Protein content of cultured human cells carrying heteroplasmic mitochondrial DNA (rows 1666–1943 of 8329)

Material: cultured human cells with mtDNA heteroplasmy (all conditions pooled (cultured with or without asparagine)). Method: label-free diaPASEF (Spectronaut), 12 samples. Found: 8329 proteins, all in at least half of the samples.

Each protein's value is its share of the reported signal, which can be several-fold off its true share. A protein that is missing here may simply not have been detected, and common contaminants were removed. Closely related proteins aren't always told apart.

Mitochondrial amidoxime-reducing component 1 (MTARC1): 110 ppm; Glyoxylate reductase/hydroxypyruvate reductase (GRHPR): 110 ppm; Carbonic anhydrase 9 (CA9): 110 ppm; Transportin-2 (TNPO2): 110 ppm; Profilin-2 (PFN2): 110 ppm; Branched-chain-amino-acid aminotransferase, cytosolic (BCAT1): 110 ppm; WD repeat and FYVE domain-containing protein 1 (WDFY1): 110 ppm; Matrix-remodeling-associated protein 7 (MXRA7): 110 ppm; Guanine nucleotide-binding protein G(i) subunit alpha-1 (GNAI1): 110 ppm; Glutathione peroxidase 1 (GPX1): 110 ppm; Transmembrane protein 33 (TMEM33): 110 ppm; NEDD8-conjugating enzyme Ubc12 (UBE2M): 110 ppm; Retinol dehydrogenase 11 (RDH11): 110 ppm.
Exosome complex component RRP43 (EXOSC8): 110 ppm; Proliferation marker protein Ki-67 (MKI67): 110 ppm; Ubiquitin carboxyl-terminal hydrolase 7 (USP7): 110 ppm; Putative RNA-binding protein Luc7-like 1 (LUC7L): 110 ppm; Oxytocin receptor (OXTR): 110 ppm; Chromodomain-helicase-DNA-binding protein 4 (CHD4): 110 ppm; U3 small nucleolar RNA-associated protein 14 homolog A (UTP14A): 110 ppm; Small nuclear ribonucleoprotein G (SNRPG): 110 ppm; Heme oxygenase 2 (HMOX2): 110 ppm; Guanine nucleotide-exchange factor SEC12 (PREB): 110 ppm; Calpain small subunit 1 (CAPNS1): 110 ppm; Pyruvate dehydrogenase phosphatase regulatory subunit, mitochondrial (PDPR): 110 ppm; Peptidyl-prolyl cis-trans isomerase E (PPIE): 110 ppm.
Zinc finger CCHC domain-containing protein 8 (ZCCHC8): 110 ppm; CD99 antigen (CD99): 110 ppm; 26S proteasome non-ATPase regulatory subunit 4 (PSMD4): 110 ppm; Cell growth-regulating nucleolar protein (LYAR): 110 ppm; Thyroid receptor-interacting protein 11 (TRIP11): 110 ppm; U6 snRNA-associated Sm-like protein LSm4 (LSM4): 110 ppm; Sphingomyelin phosphodiesterase 4 (SMPD4): 110 ppm; Deoxynucleotidyltransferase terminal-interacting protein 2 (DNTTIP2): 110 ppm; NADPH:adrenodoxin oxidoreductase, mitochondrial (FDXR): 110 ppm; Transport and Golgi organization protein 1 homolog (MIA3): 110 ppm; ATP-dependent DNA/RNA helicase DHX36 (DHX36): 110 ppm; CAAX prenyl protease 1 homolog (ZMPSTE24): 110 ppm; THUMP domain-containing protein 1 (THUMPD1): 110 ppm.
Tripeptidyl-peptidase 1 (TPP1): 110 ppm; Aspartate--tRNA ligase, mitochondrial (DARS2): 110 ppm; Tubulin beta-4A chain (TUBB4A): 110 ppm; Protein PRRC2A (PRRC2A): 110 ppm; NBAS subunit of NRZ tethering complex (NBAS): 110 ppm; Serine/threonine-protein phosphatase CPPED1 (CPPED1): 110 ppm; Nuclear transport factor 2 (NUTF2): 110 ppm; Zinc finger protein ubi-d4 (DPF2): 110 ppm; Unconventional myosin-VI (MYO6): 110 ppm; Nectin-2 (NECTIN2): 110 ppm; Membrane cofactor protein (CD46): 110 ppm; Alternative protein MKKS (MKKS): 110 ppm; Lysocardiolipin acyltransferase 1 (LCLAT1): 110 ppm.
Phosphatidylinositol 4-kinase type 2-alpha (PI4K2A): 110 ppm; Alpha-1,2-mannosyltransferase ALG9 (ALG9): 110 ppm; EF-hand domain-containing protein D2 (EFHD2): 110 ppm; ADP-ribose glycohydrolase MACROD1 (MACROD1): 110 ppm; Calcium load-activated calcium channel (TMCO1): 110 ppm; Parafibromin (CDC73): 110 ppm; Zinc finger CCCH domain-containing protein 14 (ZC3H14): 110 ppm; Activating signal cointegrator 1 complex subunit 2 (ASCC2): 110 ppm; SRA stem-loop-interacting RNA-binding protein, mitochondrial (SLIRP): 110 ppm; ADP-ribosylation factor GTPase-activating protein 1 (ARFGAP1): 110 ppm; U1 small nuclear ribonucleoprotein A (SNRPA): 110 ppm; Nuclear pore complex protein Nup160 (NUP160): 110 ppm; Coiled-coil domain-containing protein 9B (CCDC9B): 110 ppm.
Annexin A7 (ANXA7): 110 ppm; SWI/SNF-related matrix-associated actin-dependent regulator of chromatin subfamily B member 1 (SMARCB1): 110 ppm; mRNA cap guanine-N(7) methyltransferase (RNMT): 110 ppm; Eukaryotic peptide chain release factor GTP-binding subunit ERF3A (GSPT1): 110 ppm; Exosome complex component RRP42 (EXOSC7): 110 ppm; PDZ domain-containing protein GIPC1 (GIPC1): 100 ppm; Carnitine O-palmitoyltransferase 2, mitochondrial (CPT2): 100 ppm; Nuclear pore complex protein Nup214 (NUP214): 100 ppm; Succinate dehydrogenase [ubiquinone] iron-sulfur subunit, mitochondrial (SDHB): 100 ppm; Antigen peptide transporter 1 (TAP1): 100 ppm; Alpha-2-macroglobulin receptor-associated protein (LRPAP1): 100 ppm; Nuclear factor 1 C-type (NFIC): 100 ppm; Outer mitochondrial transmembrane helix translocase (ATAD1): 100 ppm.
Probable ATP-dependent RNA helicase DDX27 (DDX27): 100 ppm; Anoctamin-6 (ANO6): 100 ppm; POTE ankyrin domain family member I (POTEI): 100 ppm; DNA-directed RNA polymerase I subunit RPA1 (POLR1A): 100 ppm; Protein lin-7 homolog C (LIN7C): 100 ppm; Sorting nexin-17 (SNX17): 100 ppm; HBS1-like protein (HBS1L): 100 ppm; Small ribosomal subunit protein uS7m (MRPS7): 100 ppm; Cytochrome b-c1 complex subunit Rieske, mitochondrial (UQCRFS1): 100 ppm; BRCA2 and CDKN1A-interacting protein (BCCIP): 100 ppm; Aladin (AAAS): 100 ppm; Deoxyribose-phosphate aldolase (DERA): 100 ppm; Asparaginyl-tRNA synthetase (NARS2): 100 ppm.
Calcium/calmodulin-dependent protein kinase type II subunit delta (CAMK2D): 100 ppm; Pre-mRNA-splicing factor SYF1 (XAB2): 100 ppm; Mitochondrial fission regulator 1-like (MTFR1L): 100 ppm; GTPase HRas (HRAS): 100 ppm; Protein transport protein Sec24D (SEC24D): 100 ppm; Septin-11 (SEPTIN11): 100 ppm; Afadin, adherens junction formation factor (AFDN): 100 ppm; ATP-dependent RNA helicase SUPV3L1, mitochondrial (SUPV3L1): 100 ppm; Lysine-specific demethylase 2A (KDM2A): 100 ppm; Ribosome biogenesis protein BMS1 homolog (BMS1): 100 ppm; Exocyst complex component 5 (EXOC5): 100 ppm; Replication factor C subunit 3 (RFC3): 100 ppm; Cadherin-24 (CDH24): 100 ppm.
Actin-related protein 2/3 complex subunit 1B (ARPC1B): 100 ppm; Nucleolar protein 11 (NOL11): 100 ppm; Proto-oncogene tyrosine-protein kinase Src (SRC): 100 ppm; cAMP-dependent protein kinase type II-alpha regulatory subunit (PRKAR2A): 100 ppm; Copine-2 (CPNE2): 100 ppm; Casein kinase I isoform alpha (CSNK1A1): 100 ppm; Protein transport protein Sec24B (SEC24B): 100 ppm; 28 kDa heat- and acid-stable phosphoprotein (PDAP1): 100 ppm; Syntaxin-binding protein 2 (STXBP2): 100 ppm; Vitamin K epoxide reductase complex subunit 1 (VKORC1): 100 ppm; Serine/threonine-protein kinase 24 (STK24): 100 ppm; Protein ELYS (AHCTF1): 100 ppm; Sentrin-specific protease 3 (SENP3): 100 ppm.
Epoxide hydrolase 1 (EPHX1): 100 ppm; Dolichyl-phosphate beta-glucosyltransferase (ALG5): 100 ppm; Volume-regulated anion channel subunit LRRC8A (LRRC8A): 100 ppm; Gamma-adducin (ADD3): 100 ppm; Alpha-N-acetylgalactosaminidase (NAGA): 100 ppm; Reticulon-3 (RTN3): 100 ppm; Sphingomyelin phosphodiesterase (SMPD1): 100 ppm; ATP-dependent RNA helicase DHX29 (DHX29): 100 ppm; Ubiquitin thioesterase OTUB1 (OTUB1): 100 ppm; Alpha-mannosidase (B4E0K9): 100 ppm; Cytosolic non-specific dipeptidase (CNDP2): 100 ppm; Phosphoglucomutase-1 (PGM1): 100 ppm; Large ribosomal subunit protein mL62 (MRPL58): 100 ppm.
Dihydroxyacetone phosphate acyltransferase (GNPAT): 100 ppm; GTP-binding protein Rheb (RHEB): 100 ppm; Cohesin subunit SA-2 (STAG2): 100 ppm; DNA replication licensing factor MCM4 (MCM4): 100 ppm; Syntaxin-5 (STX5): 100 ppm; Endoplasmic reticulum protein SC65 (P3H4): 100 ppm; Pre-mRNA-splicing factor ATP-dependent RNA helicase PRP16 (DHX38): 100 ppm; Epidermal growth factor receptor kinase substrate 8-like protein 2 (EPS8L2): 100 ppm; Small ribosomal subunit protein mS39 (PTCD3): 100 ppm; Target of Myb1 membrane trafficking protein (TOM1): 100 ppm; ATP-binding cassette sub-family F member 2 (ABCF2): 99 ppm; Dystonin (DST): 99 ppm; Dynein axonemal assembly factor 10 (HZGJ): 99 ppm.
Phosphofurin acidic cluster sorting protein 2 (PACS2): 99 ppm; Choline/ethanolaminephosphotransferase 1 (CEPT1): 99 ppm; Small ribosomal subunit protein uS17m (MRPS17): 99 ppm; Kinesin light chain 1 (KLC1): 99 ppm; Sorting nexin-3 (SNX3): 99 ppm; Protein PML (PML): 99 ppm; U4/U6.U5 tri-snRNP-associated protein 1 (SART1): 99 ppm; Slit homolog 3 protein (SLIT3): 99 ppm; Ribonuclease P protein subunit p30 (RPP30): 98 ppm; Disks large homolog 1 (DLG1): 98 ppm; COP9 signalosome complex subunit 4 (COPS4): 98 ppm; NADH dehydrogenase [ubiquinone] iron-sulfur protein 8, mitochondrial (NDUFS8): 98 ppm; Beta-mannosidase (MANBA): 98 ppm.
Nucleoporin NUP188 (NUP188): 98 ppm; Phospholipase A-2-activating protein (PLAA): 98 ppm; HCLS1-binding protein 3 (HS1BP3): 98 ppm; Tyrosine-protein phosphatase non-receptor type 1 (PTPN1): 98 ppm; Conserved oligomeric Golgi complex subunit 3 (COG3): 98 ppm; THO complex subunit 3 (THOC3): 98 ppm; Protein Red (IK): 98 ppm; Disintegrin and metalloproteinase domain-containing protein 17 (ADAM17): 98 ppm; PHD finger protein 23 (PHF23): 98 ppm; Hepatocyte growth factor receptor (MET): 97 ppm; SWI/SNF-related matrix-associated actin-dependent regulator of chromatin subfamily E member 1 (SMARCE1): 97 ppm; Inner nuclear membrane protein Man1 (LEMD3): 97 ppm; EGF-containing fibulin-like extracellular matrix protein 1 (EFEMP1): 97 ppm.
Large ribosomal subunit protein uL29m (MRPL47): 97 ppm; Coiled-coil domain-containing protein 124 (CCDC124): 97 ppm; AT-rich interactive domain-containing protein 1B (ARID1B): 97 ppm; KIAA1033 protein (KIAA1033): 97 ppm; Erbin (ERBIN): 97 ppm; Cleavage and polyadenylation specificity factor subunit 1 (CPSF1): 97 ppm; Ribosome biogenesis protein WDR12 (WDR12): 96 ppm; Surfeit locus protein 1 (SURF1): 96 ppm; Structural maintenance of chromosomes protein 2 (SMC2): 96 ppm; ATP-dependent zinc metalloprotease YME1L1 (YME1L1): 96 ppm; Pre-mRNA-splicing factor RBM22 (RBM22): 96 ppm; Cell division cycle and apoptosis regulator protein 1 (CCAR1): 96 ppm; G-protein coupled receptor 176 (GPR176): 96 ppm.
Bcl-2-like protein 1 (BCL2L1): 96 ppm; Protein transport protein Sec31A (SEC31A): 96 ppm; SUN domain-containing protein 1 (SUN1): 96 ppm; Torsin-1A (TOR1A): 96 ppm; Peptidyl-prolyl cis-trans isomerase FKBP1A (FKBP1A): 96 ppm; Delta(3,5)-Delta(2,4)-dienoyl-CoA isomerase, mitochondrial (ECH1): 96 ppm; Cytochrome c oxidase subunit 4 isoform 1, mitochondrial (COX4I1): 96 ppm; Programmed cell death 1 ligand 1 (CD274): 95 ppm; Syndecan (B4DT61): 95 ppm; Golgin subfamily A member 7 (GOLGA7): 95 ppm; SWI/SNF complex subunit SMARCC2 (SMARCC2): 95 ppm; Ras GTPase-activating protein-binding protein 2 (G3BP2): 95 ppm; Ribosomal RNA-processing protein 7 homolog A (RRP7A): 95 ppm.
Adenosylhomocysteinase (FGFR2-AHCYL1): 95 ppm; Peroxisomal membrane protein PEX14 (PEX14): 95 ppm; CD2-associated protein (CD2AP): 95 ppm; Clathrin light chain A (CLTA): 95 ppm; Sorting and assembly machinery component 50 homolog (SAMM50): 95 ppm; Derlin-1 (DERL1): 95 ppm; Structural maintenance of chromosomes protein 3 (SMC3): 95 ppm; Cullin-4A (CUL4A): 95 ppm; Acyl-coenzyme A thioesterase 1 (ACOT1): 95 ppm; RNA-binding motif, single-stranded-interacting protein 3 (RBMS3): 95 ppm; Charged multivesicular body protein 6 (CHMP6): 95 ppm; Interferon-inducible double-stranded RNA-dependent protein kinase activator A (PRKRA): 95 ppm; Lysine-specific histone demethylase 1A (KDM1A): 95 ppm.
Eukaryotic translation initiation factor 5B (EIF5B): 95 ppm; Oxysterol-binding protein-related protein 9 (OSBPL9): 94 ppm; Signal transducer and activator of transcription 1-alpha/beta (STAT1): 94 ppm; Actin-histidine N-methyltransferase (SETD3): 94 ppm; Zinc finger FYVE domain-containing protein 26 (ZFYVE26): 94 ppm; von Willebrand factor A domain-containing protein 8 (VWA8): 94 ppm; Kelch-like protein 12 (KLHL12): 94 ppm; Actin-binding LIM protein 1 (ABLIM1): 94 ppm; Peptidyl-prolyl cis-trans isomerase H (PPIH): 94 ppm; Metastasis-associated protein MTA1 (MTA1): 94 ppm; DNA repair protein complementing XP-C cells (XPC): 94 ppm; Sec1 family domain-containing protein 2 (SCFD2): 93 ppm; Fatty acyl-CoA reductase 1 (FAR1): 93 ppm.
Cytokine-like nuclear factor N-PAC (GLYR1): 93 ppm; Protein scribble homolog (SCRIB): 93 ppm; Polyhomeotic-like protein 2 (PHC2): 93 ppm; OCIA domain-containing protein 1 (OCIAD1): 93 ppm; RNA-binding protein 10 (RBM10): 93 ppm; Carbamoyl-phosphate synthase [ammonia], mitochondrial (CPS1): 93 ppm; Peripheral benzodiazepine receptor (Q13850): 93 ppm; Nuclear autoantigenic sperm protein (NASP): 93 ppm; NADPH--cytochrome P450 reductase (POR): 93 ppm; BAR/IMD domain-containing adapter protein 2 (BAIAP2): 93 ppm; Peptidyl-prolyl cis-trans isomerase-like 4 (PPIL4): 93 ppm; Required for meiotic nuclear division protein 1 homolog (RMND1): 92 ppm; Transcriptional repressor CTCF (CTCF): 92 ppm.
Discoidin domain-containing receptor 2 (DDR2): 92 ppm; Protein canopy homolog 4 (CNPY4): 92 ppm; Protein TFG (TFG): 92 ppm; Anion exchange protein 2 (SLC4A2): 92 ppm; Phosphoacetylglucosamine mutase (PGM3): 92 ppm; RNA helicase aquarius (AQR): 92 ppm; Acetyl-CoA acetyltransferase, cytosolic (ACAT2): 92 ppm; Nucleoside diphosphate kinase A (NME1): 92 ppm; DNA polymerase delta catalytic subunit (POLD1): 92 ppm; Endoplasmic reticulum resident protein 44 (ERP44): 92 ppm; Collagen alpha-1(V) chain (COL5A1): 91 ppm; Scaffold attachment factor B2 (SAFB2): 91 ppm; Exosome complex component CSL4 (EXOSC1): 91 ppm.
COP9 signalosome complex subunit 1 (GPS1): 91 ppm; Clathrin interactor 1 (CLINT1): 91 ppm; Palmitoyl-protein thioesterase ABHD10, mitochondrial (ABHD10): 91 ppm; Acyl-CoA-binding domain-containing protein 5 (ACBD5): 91 ppm; Oxaloacetate tautomerase FAHD1, mitochondrial (FAHD1): 91 ppm; RNA-binding protein 15 (RBM15): 91 ppm; Tissue alpha-L-fucosidase (FUCA1): 91 ppm; CUB domain containing protein 1, isoform CRA_a (CDCP1): 91 ppm; Aminopeptidase B (RNPEP): 91 ppm; Ubiquitin carboxyl-terminal hydrolase isozyme L5 (UCHL5): 91 ppm; Transmembrane protein 214 (TMEM214): 91 ppm; WD repeat-containing protein 11 (WDR11): 91 ppm; Serine palmitoyltransferase 2 (SPTLC2): 91 ppm.
DNA-directed RNA polymerases I and III subunit RPAC1 (POLR1C): 91 ppm; Adenylate kinase isoenzyme 1 (AK1): 91 ppm; Eukaryotic initiation factor 4A-II (EIF4A2): 91 ppm; Coilin (COIL): 90 ppm; Protein O-GlcNAcase (OGA): 90 ppm; UTP--glucose-1-phosphate uridylyltransferase (UGP2): 90 ppm; Spindlin-1 (SPIN1): 90 ppm; 5'-nucleotidase domain-containing protein 3 (NT5DC3): 90 ppm; cDNA FLJ46841 fis, clone UTERU3000670, highly similar to Homo sapiens shroom (SHRM), mRNA (B3KY47): 90 ppm; RNA 3'-terminal phosphate cyclase-like protein (RCL1): 90 ppm; WD repeat-containing protein 5 (WDR5): 90 ppm; RNA-binding protein 26 (RBM26): 90 ppm; Disintegrin and metalloproteinase domain-containing protein 10 (ADAM10): 90 ppm.
NAD(P)H-hydrate epimerase (NAXE): 89 ppm; Xaa-Pro aminopeptidase 1 (XPNPEP1): 89 ppm; Rab3 GTPase-activating protein non-catalytic subunit (RAB3GAP2): 89 ppm; Epidermal growth factor receptor substrate 15-like 1 (EPS15L1): 89 ppm; Ragulator complex protein LAMTOR5 (LAMTOR5): 89 ppm.